# Fibromodulin (FMOD) in Homo sapiens

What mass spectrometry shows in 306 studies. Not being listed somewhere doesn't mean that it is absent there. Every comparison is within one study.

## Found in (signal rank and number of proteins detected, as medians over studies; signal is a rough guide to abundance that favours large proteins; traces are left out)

- cartilage [no. 3 of 620 (1 study)]
- outer annulus fibrosus [no. 8 of 1500 (1 study)]
- articular cartilage [no. 6 of 630 (3 studies, 3 to 8)]
- muscle-tendon tissue [no. 18 of 3000 (1 study)]
- NP/inner annulus fibrosus [no. 16 of 990 (1 study)]
- inner annulus fibrosus [no. 16 of 970 (1 study)]
- annulus fibrosus [no. 6 of 100 (1 study)]
- thoracic aorta [no. 58 of 6800 (1 study)]
- intervertebral disc [no. 20 of 750 (2 studies, 18 to 23)]
- nucleus pulposus [no. 16 of 450 (2 studies, 14 to 18)]
- choroid plexus organoids [no. 93 of 6300 (1 study)]
- palmar fascia [no. 15 of 160 (1 study)]
- articular cartilage deep zone [no. 13 of 99 (1 study)]
- sweat [no. 48 of 920 (2 studies, 45 to 52)]
- articular cartilage middle zone [no. 17 of 110 (1 study)]
- articular cartilage superficial zone [no. 20 of 120 (1 study)]
- aortic valve [no. 120 of 3800 (1 study)]
- mitral valve [no. 97 of 1900 (2 studies, 43 to 150)]
- epidermis of skin equivalent [no. 180 of 3700 (1 study)]
- carotid artery [no. 120 of 1200 (2 studies, 100 to 130)]
- uterosacral ligament [no. 110 of 870 (1 study)]
- gingiva [no. 150 of 1400 (1 study)]
- dermis [no. 170 of 1800 (2 studies, 140 to 200)]
- meninges [no. 210 of 2800 (2 studies, 61 to 360)]
- cardiac microtissue [no. 230 of 3300 (1 study)]
- amniotic fluid [no. 190 of 1700 (2 studies, 160 to 220)]
- carotid atherosclerotic plaque [no. 250 of 3000 (2 studies, 77 to 430)]
- coronary artery [no. 140 of 880 (1 study)]
- breast [no. 310 of 2600 (5 studies, 200 to 1700)]
- infrarenal aorta [no. 300 of 2300 (1 study)]
- sural nerve [no. 200 of 920 (1 study)]
- intervertebral disc (Homo sapiens with Mycobacterium tuberculosis) [no. 250 of 1400 (1 study)]
- epiretinal membrane [no. 230 of 1200 (1 study)]
- tooth dentine [no. 75 of 120 (1 study)]
- sonicate fluid [no. 360 of 2700 (1 study)]
- bile duct [no. 510 of 4600 (1 study)]
- liver metastasis [no. 690 of 7000 (1 study)]
- mammary gland [no. 250 of 950 (1 study)]
- skin [no. 370 of 2000 (13 studies, middle half 260 to 580)]
- femoral artery [no. 510 of 3600 (1 study)]
- temporal artery [no. 550 of 4200 (1 study)]
- melanoma tumor [no. 470 of 2700 (1 study)]
- thyroid gland [no. 580 of 4000 (3 studies, 470 to 1200)]
- sputum [no. 420 of 1900 (2 studies, 320 to 520)]
- subcutaneous adipose tissue [no. 530 of 3100 (4 studies, 380 to 620)]
- articular chondrocytes [no. 810 of 7200 (1 study)]
- arterial media [no. 260 of 670 (1 study)]
- breast lobules [no. 300 of 900 (1 study)]
- umbilical artery [no. 220 of 500 (1 study)]
- colon goblet cells [no. 860 of 6800 (1 study)]
- tear fluid [no. 570 of 2700 (6 studies, 220 to 1900)]
- left atrium [no. 860 of 5300 (1 study)]
- skull bone marrow [no. 780 of 4300 (1 study)]
- cerebrospinal fluid [no. 330 of 740 (20 studies, middle half 260 to 390)]
- cardiac organoids [no. 900 of 5200 (2 studies, 580 to 1200)]
- semen [no. 440 of 1300 (2 studies, 170 to 720)]
- occipital artery [no. 810 of 4200 (1 study)]
- craniopharyngioma [no. 920 of 5300 (1 study)]
- midbrain organoids [no. 1000 of 6300 (1 study)]
- intracranial artery [no. 270 of 420 (1 study)]
- 3D intestinal model (Homo sapiens with Entamoeba histolytica) [no. 460 of 1200 (1 study)]
- left ventricle myocardium [no. 710 of 2800 (1 study)]
- trigeminal ganglion [no. 640 of 2300 (1 study)]
- seminal plasma [no. 380 of 780 (1 study)]
- pancreatic tumor stroma [no. 620 of 1900 (1 study)]
- breast tumor [no. 740 of 2600 (6 studies, 510 to 1900)]
- lentoid bodies [no. 1400 of 8700 (1 study)]
- left ventricle [no. 1000 of 5000 (3 studies, 830 to 1900)]
- abdominal aorta [no. 360 of 600 (1 study)]
- right atrial appendage [no. 980 of 3900 (1 study)]
- head and neck squamous cell carcinoma tumor [no. 1500 of 9200 (1 study)]
- vitreous humor [no. 360 of 540 (1 study)]
- metastatic pancreatic ductal adenocarcinoma tumor [no. 1400 of 7000 (1 study)]
- tear fluid and conjunctival cells [no. 540 of 1100 (1 study)]
- oral squamous cell carcinoma [no. 1100 of 4600 (1 study)]
- interventricular septum [no. 1200 of 5400 (1 study)]
- olfactory mucosa [no. 980 of 3300 (1 study)]
- oral squamous cell carcinoma tissue [no. 700 of 1700 (1 study)]
- stem cell-derived cardiomyocyte aggregates [no. 1100 of 4000 (1 study)]
- iPSC-derived cardioids [no. 1200 of 4600 (1 study)]
- medulloblastoma tumor [no. 1600 of 8300 (1 study)]
- aqueous humor [no. 550 of 940 (4 studies, 220 to 680)]
- pancreatic tumor [no. 1300 of 5100 (4 studies, 920 to 1500)]
- ovary [no. 880 of 2300 (1 study)]
- gastric tumor stroma [no. 740 of 1500 (1 study)]
- visceral adipose tissue [no. 920 of 2300 (3 studies, 650 to 1500)]
- colorectal tumor [no. 1600 of 6100 (3 studies, 1600 to 2700)]
- teratoma [no. 1200 of 3400 (1 study)]
- meningioma [no. 950 of 2100 (1 study)]
- urinary bladder [no. 1400 of 4600 (1 study)]
- iris [no. 1100 of 2800 (1 study)]
- 3D intestinal model [no. 690 of 1100 (1 study)]
- alveolar type 2 epithelial cells [no. 1100 of 2600 (1 study)]
- skull [no. 1400 of 4200 (2 studies, 610 to 2200)]
- lymph node [no. 960 of 2000 (1 study)]
- ovarian carcinoma [no. 1400 of 4400 (1 study)]
- pancreatic neuroendocrine neoplasm [no. 1800 of 7000 (1 study)]
- melanoma [no. 1700 of 6100 (2 studies, 1100 to 2300)]
- cerebral organoids [no. 2000 of 7700 (2 studies, 1500 to 2500)]
- urine [no. 1000 of 2100 (4 studies, 680 to 1200)]
- ovarian tumor [no. 2000 of 7300 (3 studies, 1400 to 2600)]
- cartilage chondrocytes [no. 1300 of 3100 (1 study)]
- prostate [no. 1200 of 2500 (3 studies, 640 to 3400)]
- thyroid [no. 1100 of 1900 (2 studies, 870 to 1300)]
- lung [no. 1700 of 4600 (6 studies, 410 to 2500)]
- pancreatic stroma [no. 1800 of 5300 (1 study)]
- bronchoalveolar lavage fluid [no. 1100 of 1900 (2 studies, 1100 to 1200)]
- CD4+CCR6+ T cells [no. 1800 of 5000 (1 study)]
- sperm [no. 1800 of 5000 (3 studies, 1300 to 4000)]
- right atrium [no. 1900 of 5200 (2 studies, 1500 to 2300)]
- premotor cortex [no. 1600 of 3700 (1 study)]
- diffuse intrinsic pontine glioma cells [no. 1400 of 2600 (1 study)]
- vertebra [no. 2100 of 5700 (1 study)]
- skeletal muscle [no. 1400 of 2700 (6 studies, 830 to 1600)]
- amygdala [no. 1200 of 1700 (1 study)]
- lung tumor [no. 2100 of 5700 (4 studies, 1300 to 2400)]
- kidney [no. 2300 of 6400 (1 study)]
- left atrial appendage [no. 1400 of 2200 (1 study)]
- synovial membrane [no. 2500 of 7000 (1 study)]
- rectal cancer [no. 1900 of 4000 (1 study)]
- medulloblastoma [no. 2700 of 7700 (2 studies, 1600 to 3800)]
- iPSC-derived cardiomyocytes [no. 2500 of 6500 (3 studies, 1200 to 7000)]
- colon [no. 2100 of 4600 (4 studies, 1600 to 2600)]
- prostate cancer organoids [no. 2700 of 7100 (1 study)]
- cerebellum [no. 1900 of 3500 (2 studies, 1900 to 2000)]
- olfactory bulb [no. 1900 of 3300 (1 study)]
- hepatocyte-like cells [no. 1900 of 3300 (1 study)]
- tumor [no. 2700 of 6200 (1 study)]
- induced hepatocytes [no. 2600 of 5900 (1 study)]
- colorectal adenoma [no. 2500 of 5200 (2 studies, 1600 to 3400)]
- colon mucosa [no. 2000 of 3300 (3 studies, 1700 to 2100)]
- vertebra bone marrow [no. 2600 of 5400 (1 study)]
- tonsil [no. 2500 of 5000 (1 study)]
- kidney organoids [no. 2100 of 3400 (1 study)]
- placental villi [no. 2100 of 3200 (1 study)]
- placental villi (Homo sapiens with Zika virus) [no. 2100 of 3200 (1 study)]
- pancreas [no. 3000 of 6200 (3 studies, 2800 to 3200)]
- Merkel cell carcinoma xenograft tumor (Homo sapiens with Mus musculus) [no. 4000 of 11000 (1 study)]
- myocardium [no. 3000 of 6000 (1 study)]
- liver [no. 2700 of 4600 (5 studies, 490 to 4500)]
- cerebral cortex [no. 3200 of 5600 (1 study)]
- esophagus [no. 3300 of 5900 (2 studies, 2700 to 3900)]
- hippocampus [no. 3000 of 4700 (2 studies, 2600 to 3400)]
- frontal cortex [no. 3100 of 5100 (2 studies, 2000 to 4300)]
- embryoid bodies [no. 3000 of 4700 (1 study)]
- high-grade glioma [no. 3100 of 4600 (1 study)]
- perirhinal cortex [no. 3200 of 4900 (1 study)]
- heart left ventricle [no. 3800 of 6800 (2 studies, 3700 to 3900)]
- TT cells [no. 4200 of 8100 (1 study)]
- CA1 region of hippocampus [no. 3500 of 5300 (1 study)]
- pleura [no. 3600 of 5500 (1 study)]
- pelvis bone marrow [no. 3700 of 5500 (1 study)]
- placenta barrier model [no. 4200 of 7000 (1 study)]
- synovial fibroblasts [no. 4000 of 6000 (1 study)]
- exocrine pancreas parenchyma [no. 4100 of 5900 (1 study)]
- colon organoids [no. 4700 of 7500 (1 study)]
- kidney tubulointerstitium [no. 4500 of 6800 (1 study)]
- PEO1 cells [no. 4300 of 6300 (1 study)]
- liver endothelial cells [no. 5000 of 8400 (1 study)]
- T-REx-293 cells [no. 5700 of 8900 (1 study)]
- prefrontal cortex [no. 5700 of 8500 (1 study)]

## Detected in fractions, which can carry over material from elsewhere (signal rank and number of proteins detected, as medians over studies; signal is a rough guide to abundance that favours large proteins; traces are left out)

- aorta, anion exchange late peak [no. 19 of 1200 (1 study)]
- articular cartilage explants, culture medium [no. 15 of 460 (1 study)]
- anterior tibialis tendon, fascicles [no. 11 of 78 (1 study)]
- osteochondral explant culture medium, culture medium [no. 30 of 450 (1 study)]
- colorectal cancer organoids, culture medium [no. 100 of 3700 (1 study)]
- Achilles tendon, fascicles [no. 13 of 59 (1 study)]
- aortic valve, core matrisome extract [no. 48 of 740 (1 study)]
- Kelly cells, culture medium [no. 52 of 690 (1 study)]
- palmar fascia, culture medium [no. 26 of 140 (1 study)]
- aorta, anion exchange early peak [no. 81 of 1200 (1 study)]
- palmar fascia, decellularized extracellular matrix [no. 50 of 430 (1 study)]
- NB-19 cells, culture medium [no. 68 of 750 (1 study)]
- aorta, whole extract [no. 87 of 1200 (1 study)]
- stem cells from human exfoliated deciduous teeth, culture medium [no. 130 of 2100 (1 study)]
- NALM-6 cells, SMA-resistant membranes [no. 78 of 580 (1 study)]
- adipose-derived mesenchymal stromal cells, culture medium [no. 120 of 860 (3 studies, 64 to 260)]
- MDA-MB-231 cells, exosomes [no. 100 of 530 (1 study)]
- brain microvascular endothelial cells, extracellular vesicles [no. 180 of 1500 (1 study)]
- N/TERT keratinocytes, culture medium [no. 130 of 740 (1 study)]
- aorta, heparin cation exchange peak [no. 240 of 1900 (1 study)]
- T-47D cells, extracellular vesicles [no. 150 of 690 (1 study)]
- Caco-2 cells, culture medium [no. 270 of 2100 (2 studies, 130 to 420)]
- amniotic fluid, extracellular vesicles [no. 400 of 3400 (3 studies, 290 to 670)]
- cerebrospinal fluid, extracellular vesicles [no. 240 of 1300 (1 study)]
- iPSC-derived cardiomyocytes, culture medium [no. 280 of 1500 (1 study)]
- cerebrospinal fluid, bead-enriched fraction [no. 270 of 1500 (1 study)]
- cerebral cortex, microvessels [no. 620 of 6100 (1 study)]
- amniotic mesenchymal stem cells, culture medium [no. 250 of 970 (1 study)]
- bone marrow mesenchymal stromal cells, culture medium [no. 360 of 1900 (1 study)]
- placenta, extracellular matrix [no. 270 of 1100 (1 study)]
- amniotic fluid, depleted of abundant proteins (Homo sapiens with Human cytomegalovirus) [no. 260 of 960 (1 study)]
- dermal fibroblasts, culture medium [no. 390 of 1500 (2 studies, 140 to 630)]
- C91/PL cells, virions (Homo sapiens with Human T-lymphotropic virus 1) [no. 460 of 2100 (1 study)]
- blood plasma, depleted of abundant proteins [no. 440 of 1700 (2 studies, 63 to 810)]
- MHCC97L cells, extracellular vesicles [no. 420 of 1500 (1 study)]
- myotubes, culture medium [no. 590 of 2500 (1 study)]
- mesenchymal stromal cells, extracellular vesicles [no. 560 of 2200 (1 study)]
- ARPE-19 cells, extracellular vesicles [no. 510 of 1700 (1 study)]
- dental pulp stem cells, culture medium [no. 600 of 2300 (1 study)]
- engineered vascular tissue, ECM-enriched extract (guanidine) [no. 1600 of 7800 (1 study)]

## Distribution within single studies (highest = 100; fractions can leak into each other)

- adipose-derived mesenchymal stromal cells culture medium 100, dermal fibroblasts culture medium 34, adipose-derived mesenchymal stromal cells extracellular vesicles 12
- white adipose tissue 100, stromal vascular fraction 7
- fractions of aorta: anion exchange late peak 100, anion exchange early peak 13, whole extract 8
- fractions of aorta: anion exchange late peak 100, whole extract 7, heparin cation exchange peak 2
- fractions of MDA-MB-231 cells: large extracellular vesicles 100, small extracellular vesicles 44, motile vesicles 3

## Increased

- culture medium of human articular cartilage explants; inflammatory cytokines (TNF-alpha, IL-6, sIL-6R) vs untreated: 3.4-fold (n=3, technical repeats)
- colorectal carcinoma tissue vs colorectal adenoma tissue; colorectal cancer vs adenoma: 1.6-fold (n=30)
- normal human dermal fibroblasts cultured in vitro; conversion into adipocyte-like cells vs non-converted fibroblasts: quantified only in Adipocyte-like (n=6)
- frontal cortex tissue homogenates from human donors; cerebral amyloid angiopathy vs non-demented controls (Braak 0-3): 1.7-fold (n=5)
- conditioned medium of patient-derived human glioblastoma cell lines MGG4, MGG6 and MGG8; differentiated glioma cells vs glioma stem-like cells: quantified only in differentiated cells (n=3)
- human Huh7 hepatoma cells; 10 mM FAC with copper vs untreated: 2-fold (n=4)
- proliferative early-passage human IMR90 lung fibroblasts; hydrogen peroxide (2 h, lysed 24 h later) vs untreated: 2.2-fold (n=3)
- induced hepatocytes differentiated from human iPSCs in culture vs human induced pluripotent stem cells; induced hepatocytes vs iPSCs, both control: 23-fold (n=5)
- human iPSC-derived cardiomyocytes; day 60 vs day 5 of maturation, wild type: quantified only in WT day 60 flat (n=3)
- human iPSC-derived cardiomyocytes; day 60 vs day 5 of maturation, cTnC D65A mutant: quantified only in D65A day 60 flat (n=3)
- human Ff-I01 iPSCs differentiated into hepatocyte-like cells in 2D culture; day 11 of differentiation vs day 0 iPSCs: 7.9-fold (n=3)
- human Ff-I01 iPSCs differentiated into hepatocyte-like cells in 2D culture; day 13 of differentiation vs day 0 iPSCs: 27-fold (n=3)
- human Ff-I01 iPSCs differentiated into hepatocyte-like cells in 2D culture; day 21 of differentiation vs day 0 iPSCs: 13-fold (n=3)
- kidney organoids differentiated from human induced pluripotent stem cells; day 34 vs day 22 of differentiation: 4.7-fold (n=3)
- left ventricular myocardial tissue of human adults; aortic valve stenosis vs mitral valve regurgitation: 5.9-fold (n=17)
- liver tissue from patients with hepatocellular carcinoma; hepatocellular carcinoma tumor vs adjacent non-tumor tissue: 3.5-fold (n=124)
- human high-grade serous ovarian cancer cells; BCL2 inhibitor (72 h) vs DMSO: 6.2-fold (n=3)
- formalin-fixed paraffin-embedded pancreas tissue from people; pancreatic ductal adenocarcinoma vs normal: quantified only in ductal adenocarcinoma (n=9)
- laser-microdissected cells from formalin-fixed prostate tissue of a patient with signet ring cell carcinoma; signet ring carcinoma cells vs non-cancerous epithelial cells: 2.3-fold (n=3)
- normal skin tissue adjacent to keloid scars from patients; keloid scar vs adjacent normal skin: 2.3-fold (n=6)
- human THP-1 cells; Semliki Forest virus infection vs mock: quantified only in SFV infected (n=4)
- decalcified lumbar vertebral cancellous bone from human cadavers; osteoblastic vs osteolytic prostate cancer bone metastasis: 1.4-fold (n=14)

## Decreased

- adrenal gland tissue from children; adrenocortical tumour vs normal adrenal tissue: 4.9-fold (n=32)
- albumin-depleted amniotic fluid from pregnant women; about 26 weeks vs about 20 weeks of gestation: 2.4-fold (n=7)
- albumin-depleted amniotic fluid from pregnant women; about 31-33 weeks vs about 20 weeks of gestation: 2.9-fold (n=7)
- concentrated conditioned medium of human bone marrow-derived multipotent stromal cells cultured in serum-free medium; CHIR99021 vs untreated: 1.8-fold (n=4)
- concentrated conditioned medium of human bone marrow-derived multipotent stromal cells cultured in serum-free medium; CHIR99021 plus IFN-gamma vs untreated: 2.2-fold (n=4)
- human carotid artery tissue; complicated lesion vs atheromatous plaque: quantified only in Atheroma (n=5)
- colon tissue from colorectal cancer patients; colorectal cancer tumor vs adjacent normal tissue: 2.2-fold (n=45)
- proliferative early-passage human IMR90 lung fibroblasts; Inflachromene (5 days) vs untreated: 8.2-fold (n=3)
- infrarenal abdominal aorta tissue from human adults; aneurysm tissue without thrombus vs control aorta: 4.1-fold (n=5)
- fresh-frozen tumour tissue from patients with liver or bile duct cancers; hepatocellular carcinoma vs intrahepatic cholangiocarcinoma on normal liver: 3.3-fold (n=6)
- surgically resected lung tissue from lung adenocarcinoma patients; lung adenocarcinoma vs matched adjacent normal lung: 4.4-fold (n=22)
- serum-free culture medium of human MDA-MB-231 breast cancer cells; palbociclib (7 days) vs DMSO: 1.4-fold (n=3)
- full-thickness skin biopsies from leg wounds of healthy older adults; 2 days after wounding vs 1 day after wounding: 1.8-fold (n=14)
- full-thickness skin biopsies from leg wounds of healthy older adults; 7 days after wounding vs 1 day after wounding: 1.9-fold (n=14)
- sonicate fluid from arthroplasty components removed at revision surgery from people; periprosthetic joint infection vs non-infectious arthroplasty failure: 6.8-fold (n=24)

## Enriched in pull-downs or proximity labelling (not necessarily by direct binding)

- human cerebrospinal fluid peptides in the flow-through of mixed-mode anion exchange glycopeptide enrichment; nanoparticle set B enrichment vs no nanoparticles: 5.9-fold (n=2)

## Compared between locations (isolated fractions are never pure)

- Homo sapiens A549 cells; late vs early endosomes, infected without amphotericin B: 3.3-fold higher (n=3)
- Homo sapiens; primary adipocytes vs stromal vascular fraction: 2.7-fold lower (n=7)
- Homo sapiens anterior tibialis tendon; interfascicular matrix vs fascicles, middle-aged anterior tibialis tendon: 3.4-fold lower (n=4)
- guanidine-HCl extracts of thoracic aortic aneurysm tissue from patients; anion exchange late peak vs protein extract: 9.7-fold higher (n=3)
- guanidine-HCl extracts of thoracic aortic aneurysm tissue from patients; anion exchange late peak vs early peak: 7.3-fold higher (n=3)
- guanidine-HCl extracts of thoracic aortic aneurysm tissue from patients; heparin cation exchange peak vs protein extract: 3.7-fold lower (n=4)
- cortical brain tissue of healthy adult humans; isolated cerebral vessels vs bulk cortical tissue: 7.7-fold higher (n=4)
- Homo sapiens; tumor cell regions vs cancer-associated fibroblast regions: quantified only in CAFs (n=3)
- extracellular vesicles from human MDA-MB-231 breast cancer cells; MoVes vs small EVs: 12-fold lower (n=3)
- Homo sapiens; stroma vs tumor epithelium: 9.4-fold higher (n=15)
- Homo sapiens; PC3 vs 22RV1 cells, both vehicle controls in full medium: 2.5-fold lower (n=2)
- Homo sapiens; subacromial bursa vs supraspinatus tendon: 6.6-fold lower (n=7)
- Homo sapiens; visceral vs subcutaneous adipose tissue: 2.1-fold lower (n=32)
- Homo sapiens; whole adipose tissue vs stromal vascular fraction: 14-fold higher (n=7)